# Polar metabolites in human stool on a controlled omnivore diet (HILIC positive mode)

Healthy adults living in an inpatient research unit ate a controlled omnivore diet. Their stool was collected daily over about two weeks, a period that included a three-day course of oral vancomycin and neomycin and a polyethylene glycol bowel purge to deplete the gut microbiota. Stool homogenates were profiled by hydrophilic-interaction liquid chromatography–mass spectrometry in positive ion mode, and each volunteer's samples were combined across days.

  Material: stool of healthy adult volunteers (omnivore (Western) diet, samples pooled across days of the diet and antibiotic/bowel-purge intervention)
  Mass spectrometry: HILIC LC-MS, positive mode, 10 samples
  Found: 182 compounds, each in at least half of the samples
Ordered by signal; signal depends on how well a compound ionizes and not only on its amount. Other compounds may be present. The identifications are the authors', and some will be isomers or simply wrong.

Valine; 3-Dehydroxycarnitine; Leucine; Phenylalanine; Isoleucine; Spermidine; Guanine; Methylimidazoleacetic acid; Tyrosine; Tryptophan; N-Acetylgalactosamine.
Histidine; Dimethylarginine; SDMA; Trigonelline; Aspartic acid; Pyridoxine; Phytosphingosine; Pterin; Ribothymidine; 5-Acetylamino-6-amino-3-methyluracil; Choline.
Proline; Bilirubin; 3-Aminoisobutanoic acid; Ornithine; Hypoxanthine; Imidazoleacetic acid; Thymidine; Gly-Gly; N1-Acetylspermidine; CAR 18:1; Creatinine.
Carnitine; LPC 18:2; Urocanic acid; Nicotinic acid; 2'-O-Methyladenosine; Xanthosine; LPC 16:0; Arginine; Betaine; Biliverdin; Urobilin.
Lysine; 7-Methylguanine; Sphingosine; N-Acetylputrescine; N6,N6,N6-Trimethyllysine; Methionine; Creatine; Phosphocholine; Glutamic acid; Methyl N-methylanthranilate; Myristoleic acid.
Linoleoyl ethanolamide; Xanthine; Sphinganine; Glutamine; CAR 20:4; LPE 16:0; Taurine; LPC 18:0; Allantoin; Alanine; N1,N12-Diacetylspermine.
Citrulline; N-Acetylhistamine; Piperine; Imidazolepropionic acid; Pipecolic acid; Biotin; Agmatine; CAR 12:1; Deoxyguanosine; CAR 5:0; LPC 20:4.
CAR 4:0;O; Indole; Guanosine; CAR 12:0; Cadaverine; N-Acetylarginine; Threonine; CAR 16:0; N-Methylproline; Phenylacetylglutamine; 1-Methylguanine.
Kynurenic acid; CAR 2:0; CAR 14:1; 5-Methylcytidine; N1-Methyl-2-pyridone-5-carboxamide; N6-Acetyllysine; LPC 18:1; CAR 8:0; Cytidine; CAR 14:2; Putrescine.
SM 18:1;O2/16:0; CAR 18:0; CAR 14:0; LPC 18:3; LPE 18:0; Ala-Ala; CAR 10:2; LPE 18:1; N-Monomethylarginine; CAR 18:2; Histamine.
Leucyl-Glycine; Serine; 2-Methylguanosine; 6,8-Dihydroxypurine; Inosine; CAR 10:0; Deoxycytidine; N1-Acetylspermine; CAR 9:0; 3-Methylhistidine; Adenosine.
CAR 4:0; 1-Methylnicotinamide; Methionine sulfoxide; N-Acetyltryptophan; Glycerophosphocholine; CAR DC3:0(2Me); Glycine; CAR 3:0; Deoxyadenosine; Hydroxyproline; GABA.
Ectoine; Anserine; 4-Hydroxy-3-methylacetophenone; Trimethylbenzene; N-Acetylleucine; LPC O-16:1; 1,7-Dimethyluric acid; LPC 16:1; Nicotinamide; Acetylcholine; Trimethylamine N-oxide.
CAR 18:1;O; CAR 5:1; N2,N2-Dimethylguanosine; CAR DC5:0; LPC 20:3; Cytosine; CAR 20:0; LPE 18:2; Ureidopropionic acid; Guanidoacetic acid; Asparagine.
4-Acetamidobutanoic acid; CAR 16:0;O; LPC 14:0; 1-Methyladenosine; 5-Methylcytosine; Histidinol; Tryptamine; Pantothenol; N-Acetylglutamine; Biopterin; Caffeine.
Anthranilic acid; Uric acid; 3-Guanidinopropanoic acid; LPC O-18:1; Methylguanidine; N-Methylserotonin; N-Oleoyl glycine; LPE 18:3; Dethiobiotin; 5-Hydroxyindoleacetic acid; Isoxanthopterin.
5-Hydroxylysine; Pseudouridine; 3-Hydroxyanthranilic acid; LPC 20:1; N-Acetylserotonin; Pyridoxamine.

Branched-chain and aromatic amino acids lead the list, together with gamma-butyrobetaine (3-dehydroxycarnitine), which gut bacteria make from dietary carnitine. Drugs and stimulants such as atenolol, metformin, caffeine and cotinine reflect what individual volunteers took in, not the diet. The samples span the antibiotic and purge days, when bacterial products fall sharply.